# RSC4, Bromo domain-containing protein, Candida albicans [A0A1D8PG88]

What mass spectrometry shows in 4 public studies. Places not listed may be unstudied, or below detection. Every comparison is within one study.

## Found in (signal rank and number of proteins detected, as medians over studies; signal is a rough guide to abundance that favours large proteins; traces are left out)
* cultured cells [rank 1400 of 3600 (3 studies, 1300 to 2300)]
* bone marrow-derived macrophages (Mus musculus with Candida albicans) [rank 4600 of 9300 (1 study)]

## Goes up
* Candida albicans SC5314 cells | Lee medium vs YNB minimal medium | 2x (n=4)